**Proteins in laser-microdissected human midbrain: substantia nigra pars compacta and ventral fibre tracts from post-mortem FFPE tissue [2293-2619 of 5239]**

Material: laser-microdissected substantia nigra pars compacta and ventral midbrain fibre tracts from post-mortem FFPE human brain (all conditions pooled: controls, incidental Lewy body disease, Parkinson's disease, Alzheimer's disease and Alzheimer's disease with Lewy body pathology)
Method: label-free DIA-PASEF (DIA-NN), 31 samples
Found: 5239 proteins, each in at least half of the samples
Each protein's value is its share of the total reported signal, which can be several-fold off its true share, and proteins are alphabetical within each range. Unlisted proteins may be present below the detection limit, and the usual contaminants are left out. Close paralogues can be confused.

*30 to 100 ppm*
Gene name,Description
AAMDC,Mth938 domain-containing protein
ABCA2,ATP-binding cassette sub-family A member 2
ABCD3,ATP-binding cassette sub-family D member 3
ABCE1,ATP-binding cassette sub-family E member 1
ACAD8,"Isobutyryl-CoA dehydrogenase, mitochondrial"
ACBD5,Acyl-CoA-binding domain-containing protein 5
ACBD7,Acyl-CoA-binding domain-containing protein 7
ACE,Angiotensin-converting enzyme
ADCY9,Adenylate cyclase type 9
AFDN,Afadin
AGK,"Acylglycerol kinase, mitochondrial"
AKT3,RAC-gamma serine/threonine-protein kinase
ALDH18A1,Delta-1-pyrroline-5-carboxylate synthase
ALG2,"Alpha-1,3/1,6-mannosyltransferase ALG2"
AMPD3,AMP deaminase 3
ANO10,Anoctamin-10
AOC3,Amine oxidase [copper-containing] 3
APBA1,Amyloid-beta A4 precursor protein-binding family A member 1
APPL2,DCC-interacting protein 13-beta
ARFGAP1,ADP-ribosylation factor GTPase-activating protein 1
ARFGAP2,ADP-ribosylation factor GTPase-activating protein 2
ARFGEF2,Brefeldin A-inhibited guanine nucleotide-exchange protein 2
ARFIP1,Arfaptin-1
ARHGAP23,Rho GTPase-activating protein 23
ARHGAP39,Rho GTPase-activating protein 39
ASL,Argininosuccinate lyase
ASMTL,Probable bifunctional dTTP/UTP pyrophosphatase/methyltransferase protein
ASPSCR1,Tether containing UBX domain for GLUT4
ATAD1,Outer mitochondrial transmembrane helix translocase
ATG4B,Cysteine protease ATG4B
ATG9A,Autophagy-related protein 9A
ATP6V0D2,V-type proton ATPase subunit d 2
B4GAT1,"Beta-1,4-glucuronyltransferase 1"
BAG2,BAG family molecular chaperone regulator 2
BAIAP3,BAI1-associated protein 3
BCAS3,BCAS3 microtubule associated cell migration factor
BNIP1,Vesicle transport protein SEC20
BSPRY,B box and SPRY domain-containing protein
BTN2A1,Butyrophilin subfamily 2 member A1
C1QTNF4,Complement C1q tumor necrosis factor-related protein 4
C6orf136,Uncharacterized protein C6orf136
CA14,Carbonic anhydrase 14
CAMK4,Calcium/calmodulin-dependent protein kinase type IV
CAPRIN1,Caprin-1
CASKIN1,Caskin-1
CBX3,Chromobox protein homolog 3
CC2D1A,Coiled-coil and C2 domain-containing protein 1A
CCDC22,Coiled-coil domain-containing protein 22
CD38,ADP-ribosyl cyclase/cyclic ADP-ribose hydrolase 1
CDC42BPB,Serine/threonine-protein kinase MRCK beta
CDC42EP2,Cdc42 effector protein 2
CDK18,Cyclin-dependent kinase 18
CDK5RAP3,CDK5 regulatory subunit-associated protein 3
CHI3L1,Chitinase-3-like protein 1
CHORDC1,Cysteine and histidine-rich domain-containing protein 1
CLEC2L,C-type lectin domain family 2 member L
CMAS,N-acylneuraminate cytidylyltransferase
CNN3,Calponin-3
CNTFR,Ciliary neurotrophic factor receptor subunit alpha
COL18A1,Collagen alpha-1(XVIII) chain
COPE,Coatomer subunit epsilon
COPG1,Coatomer subunit gamma-1
COPG2,Coatomer subunit gamma-2
COQ7,"NADPH-dependent 3-demethoxyubiquinone 3-hydroxylase, mitochondrial"
COX7A2L,"Cytochrome c oxidase subunit 7A2-like, mitochondrial"
CPM,Carboxypeptidase M
CSK,Tyrosine-protein kinase CSK
CSNK1E,Casein kinase I isoform epsilon
CSNK2A2,Casein kinase II subunit alpha'
CTPS2,CTP synthase 2
DAB2IP,Disabled homolog 2-interacting protein
DCAF7,DDB1- and CUL4-associated factor 7
DCC,Netrin receptor DCC
DFFA,DNA fragmentation factor subunit alpha
DKK3,Dickkopf-related protein 3
DMWD,Dystrophia myotonica WD repeat-containing protein
DNAJB11,DnaJ homolog subfamily B member 11
DNAJB6,DnaJ homolog subfamily B member 6
DNASE2,Deoxyribonuclease-2-alpha
DOCK10,Dedicator of cytokinesis protein 10
DOCK5,Dedicator of cytokinesis protein 5
DOCK9,Dedicator of cytokinesis protein 9
EHD2,EH domain-containing protein 2
EHD4,EH domain-containing protein 4
EIF1AY/EIF1AX,"Eukaryotic translation initiation factor 1A, Y-chromosomal"
EIF2S2,Eukaryotic translation initiation factor 2 subunit 2
EIF3E,Eukaryotic translation initiation factor 3 subunit E
EIF5A2,Eukaryotic translation initiation factor 5A-2
EMC2,ER membrane protein complex subunit 2
ENO3,Beta-enolase
ENTPD2,Ectonucleoside triphosphate diphosphohydrolase 2
EPB41,Protein 4.1
EXOC1,Exocyst complex component 1
EXOC5,Exocyst complex component 5
FAF1,FAS-associated factor 1
FAM120B,Constitutive coactivator of peroxisome proliferator-activated receptor gamma
FAM169A,Soluble lamin-associated protein of 75 kDa
FAM177A1,Protein FAM177A1
FBXL16,F-box/LRR-repeat protein 16
FERMT2,Fermitin family homolog 2
FXYD6,FXYD domain-containing ion transport regulator 6
GALM,Galactose mutarotase
GET1,Guided entry of tail-anchored proteins factor 1
GET4,Golgi to ER traffic protein 4 homolog
GM2A,Ganglioside GM2 activator
GNG5,Guanine nucleotide-binding protein G(I)/G(S)/G(O) subunit gamma-5
GOLGA3,Golgin subfamily A member 3
GPRC5B,G-protein coupled receptor family C group 5 member B
GRK2,Beta-adrenergic receptor kinase 1
GSDMA,Gasdermin-A
GSDME,Gasdermin-E
GSTT2/GSTT2B,Glutathione S-transferase theta-2
GUCY1B1,Guanylate cyclase soluble subunit beta-1
H1-5,Histone H1.5
HAPLN4,Hyaluronan and proteoglycan link protein 4
HAX1,HCLS1-associated protein X-1
HBG1,Hemoglobin subunit gamma-1
HBS1L,HBS1-like protein
HERC4,Probable E3 ubiquitin-protein ligase HERC4
HHATL,Protein-cysteine N-palmitoyltransferase HHAT-like protein
HLA-DRB1,"HLA class II histocompatibility antigen, DRB1 beta chain"
HNRNPA0,Heterogeneous nuclear ribonucleoprotein A0
HNRNPF,Heterogeneous nuclear ribonucleoprotein F
HNRNPH2,Heterogeneous nuclear ribonucleoprotein H2
HNRNPUL2,Heterogeneous nuclear ribonucleoprotein U-like protein 2
HPCAL1,Hippocalcin-like protein 1
HSPA12B,Heat shock 70 kDa protein 12B
HTATIP2,Protein HTATIP2
HTRA2,"Serine protease HTRA2, mitochondrial"
IBA57,"Iron-sulfur cluster assembly factor IBA57, mitochondrial"
IGFBP5,Insulin-like growth factor-binding protein 5
IGSF1,Immunoglobulin superfamily member 1
ITGB4,Integrin beta-4
ITM2B,Integral membrane protein 2B
KCNA4,Potassium voltage-gated channel subfamily A member 4
KCNA6,Potassium voltage-gated channel subfamily A member 6
KGD4,Alpha-ketoglutarate dehydrogenase component 4
KIF3A,Kinesin-like protein KIF3A
KPNA1,Importin subunit alpha-5
KRT7,"Keratin, type II cytoskeletal 7"
KTN1,Kinectin
KYAT1,Kynurenine--oxoglutarate transaminase 1
LARS1,"Leucine--tRNA ligase, cytoplasmic"
LARS2,"Leucine--tRNA ligase, mitochondrial"
LDHD,"Probable D-lactate dehydrogenase, mitochondrial"
LGI4,Leucine-rich repeat LGI family member 4
LMAN1,Protein ERGIC-53
LRRC8A,Volume-regulated anion channel subunit LRRC8A
LRSAM1,E3 ubiquitin-protein ligase LRSAM1
LSM8,U6 snRNA-associated Sm-like protein LSm8
LSS,Lanosterol synthase
LTF,Lactotransferrin
MAP2K6,Dual specificity mitogen-activated protein kinase kinase 6
MAP7D2,MAP7 domain-containing protein 2
MARS1,"Methionine--tRNA ligase, cytoplasmic"
MEMO1,Protein MEMO1
MFN2,Mitofusin-2
MIA2,Melanoma inhibitory activity protein 2
MIA3,Transport and Golgi organization protein 1 homolog
MME,Neprilysin
MPP1,55 kDa erythrocyte membrane protein
MROH1,Maestro heat-like repeat-containing protein family member 1
MRPL19,Large ribosomal subunit protein bL19m
MRPL4,Large ribosomal subunit protein uL4m
MRPS23,Small ribosomal subunit protein mS23
MTMR6,"Phosphatidylinositol-3,5-bisphosphate 3-phosphatase MTMR6"
MTURN,Maturin
MYEF2,Myelin expression factor 2
MYO1C,Unconventional myosin-Ic
NAA15,"N-alpha-acetyltransferase 15, NatA auxiliary subunit"
NAPRT,Nicotinate phosphoribosyltransferase
NCALD,Neurocalcin-delta
NCS1,Neuronal calcium sensor 1
NEDD4L,E3 ubiquitin-protein ligase NEDD4-like
NEK7,Serine/threonine-protein kinase Nek7
NHERF2,Na(+)/H(+) exchange regulatory cofactor NHE-RF2
NOMO1,BOS complex subunit NOMO1
NPC1,NPC intracellular cholesterol transporter 1
NRBP1,Nuclear receptor-binding protein
NT5E,5'-nucleotidase
NTRK2,BDNF/NT-3 growth factors receptor
NUDT19,Acyl-coenzyme A diphosphatase NUDT19
NUDT21,Cleavage and polyadenylation specificity factor subunit 5
NUDT4,Diphosphoinositol polyphosphate phosphohydrolase 2
NUMA1,Nuclear mitotic apparatus protein 1
NUMBL,Numb-like protein
OGA,Protein O-GlcNAcase
OSBPL11,Oxysterol-binding protein-related protein 11
OSTF1,Osteoclast-stimulating factor 1
PAXX,Protein PAXX
PBLD,Phenazine biosynthesis-like domain-containing protein
PCLO,Protein piccolo
PDAP1,28 kDa heat- and acid-stable phosphoprotein
PDLIM5,PDZ and LIM domain protein 5
PDPK1,3-phosphoinositide-dependent protein kinase 1
PEX11B,Peroxisomal membrane protein 11B
PGAM2,Phosphoglycerate mutase 2
PGM5,Phosphoglucomutase-like protein 5
PHYHD1,Phytanoyl-CoA dioxygenase domain-containing protein 1
PIK3R4,Phosphoinositide 3-kinase regulatory subunit 4
PIR,Pirin
PLBD2,Putative phospholipase B-like 2
PLEKHA6,Pleckstrin homology domain-containing family A member 6
PLXNA1,Plexin-A1
PMM1,Phosphomannomutase 1
PMPCA,Mitochondrial-processing peptidase subunit alpha
PODXL,Podocalyxin
PPCS,Phosphopantothenate--cysteine ligase
PPFIA2,Liprin-alpha-2
PPIH,Peptidyl-prolyl cis-trans isomerase H
PPM1E,Protein phosphatase 1E
PPP1CC,Serine/threonine-protein phosphatase PP1-gamma catalytic subunit
PPP1R12C,Protein phosphatase 1 regulatory subunit 12C
PPP2R5A,Serine/threonine-protein phosphatase 2A 56 kDa regulatory subunit alpha isoform
PPP2R5C,Serine/threonine-protein phosphatase 2A 56 kDa regulatory subunit gamma isoform
PPP2R5E,Serine/threonine-protein phosphatase 2A 56 kDa regulatory subunit epsilon isoform
PRKACA,cAMP-dependent protein kinase catalytic subunit alpha
PRKAG2,5'-AMP-activated protein kinase subunit gamma-2
PRUNE1,Exopolyphosphatase PRUNE1
PSIP1,PC4 and SFRS1-interacting protein
PSMB7,Proteasome subunit beta type-7
PSMD13,26S proteasome non-ATPase regulatory subunit 13
PSMD4,26S proteasome non-ATPase regulatory subunit 4
PTBP1,Polypyrimidine tract-binding protein 1
PTK2,Focal adhesion kinase 1
PTMS,Parathymosin
PTPRF,Receptor-type tyrosine-protein phosphatase F
PTPRN,Receptor-type tyrosine-protein phosphatase-like N
PXK,PX domain-containing protein kinase-like protein
RAB28,Ras-related protein Rab-28
RAB2B,Ras-related protein Rab-2B
RAB33A,Ras-related protein Rab-33A
RAB9A,Ras-related protein Rab-9A
RAB9B,Ras-related protein Rab-9B
RABGGTB,Geranylgeranyl transferase type-2 subunit beta
RASA1,Ras GTPase-activating protein 1
RASAL1,RasGAP-activating-like protein 1
RDH14,Retinol dehydrogenase 14
RELCH,RAB11-binding protein RELCH
REPS2,RalBP1-associated Eps domain-containing protein 2
RETREG3,Reticulophagy regulator 3
RIC8B,Chaperone Ric-8B
RILPL1,RILP-like protein 1
RIMS1,Regulating synaptic membrane exocytosis protein 1
RP2,Protein XRP2
RPA1,Replication protein A 70 kDa DNA-binding subunit
RPA2,Replication protein A 32 kDa subunit
RPL21,Large ribosomal subunit protein eL21
RPL28,Large ribosomal subunit protein eL28
RPS12,Small ribosomal subunit protein eS12
RPS5,Small ribosomal subunit protein uS7
RPTOR,Regulatory-associated protein of mTOR
RTKN,Rhotekin
SARM1,NAD(+) hydrolase SARM1
SCG3,Secretogranin-3
SCN1B,Sodium channel regulatory subunit beta-1
SCN4B,Sodium channel regulatory subunit beta-4
SCOC,Short coiled-coil protein
SCRN3,Secernin-3
SEC11A,Signal peptidase complex catalytic subunit SEC11A
SERPINE2,Glia-derived nexin
SF3B3,Splicing factor 3B subunit 3
SGIP1,SH3-containing GRB2-like protein 3-interacting protein 1
SGSH,N-sulphoglucosamine sulphohydrolase
SKIC2,Superkiller complex protein 2
SKIC3,Superkiller complex protein 3
SKIC8,Superkiller complex protein 8
SLC12A9,Solute carrier family 12 member 9
SLC25A24,Mitochondrial adenyl nucleotide antiporter SLC25A24
SLC2A13,Proton myo-inositol cotransporter
SLC4A3,Anion exchange protein 3
SLC6A1,Sodium- and chloride-dependent GABA transporter 1
SMAP2,Stromal membrane-associated protein 2
SMYD3,Histone-lysine N-methyltransferase SMYD3
SNPH,Syntaphilin
SNRPD1,Small nuclear ribonucleoprotein Sm D1
SNTB2,Beta-2-syntrophin
SNX15,Sorting nexin-15
SNX30,Sorting nexin-30
SPARCL1,SPARC-like protein 1
SRP68,Signal recognition particle subunit SRP68
SRPK2,SRSF protein kinase 2
SRPRB,Signal recognition particle receptor subunit beta
STK24,Serine/threonine-protein kinase 24
STRN,Striatin
STT3B,Dolichyl-diphosphooligosaccharide--protein glycosyltransferase subunit STT3B
SUN2,SUN domain-containing protein 2
SWAP70,Switch-associated protein 70
SYT11,Synaptotagmin-11
SYT12,Synaptotagmin-12
SYT3,Synaptotagmin-3
TAB1,TGF-beta-activated kinase 1 and MAP3K7-binding protein 1
TAC1,Protachykinin-1
TANGO2,Transport and Golgi organization protein 2 homolog
THTPA,Thiamine-triphosphatase
TIMM44,Mitochondrial import inner membrane translocase subunit TIM44
TIMM9,Mitochondrial import inner membrane translocase subunit Tim9
TMEM163,Transmembrane protein 163
TMEM63A,Mechanosensitive cation channel TMEM63A
TPP2,Tripeptidyl-peptidase 2
TPRG1L,Tumor protein p63-regulated gene 1-like protein
TRA2B,Transformer-2 protein homolog beta
TSC22D1,TSC22 domain family protein 1
TTR,Transthyretin
TWF1,Twinfilin-1
UBE3A,Ubiquitin-protein ligase E3A
UBE4A,Ubiquitin conjugation factor E4 A
UBQLN2,Ubiquilin-2
UFD1,Ubiquitin recognition factor in ER-associated degradation protein 1
UGGT1,UDP-glucose:glycoprotein glucosyltransferase 1
UMPS,Uridine 5'-monophosphate synthase
USP11,Ubiquitin carboxyl-terminal hydrolase 11
USP32,Ubiquitin carboxyl-terminal hydrolase 32
USP8,Ubiquitin carboxyl-terminal hydrolase 8
VPS18,Vacuolar protein sorting-associated protein 18 homolog
VPS25,Vacuolar protein-sorting-associated protein 25
VPS33B,Vacuolar protein sorting-associated protein 33B
VPS39,Vam6/Vps39-like protein
VPS41,Vacuolar protein sorting-associated protein 41 homolog
VTN,Vitronectin
VWF,von Willebrand factor
WDR81,WD repeat-containing protein 81
WIPF2,WAS/WASL-interacting protein family member 2
XPNPEP3,Xaa-Pro aminopeptidase 3
ZC2HC1A,Zinc finger C2HC domain-containing protein 1A
ZC3HAV1,Zinc finger CCCH-type antiviral protein 1
ZFYVE19,Abscission/NoCut checkpoint regulator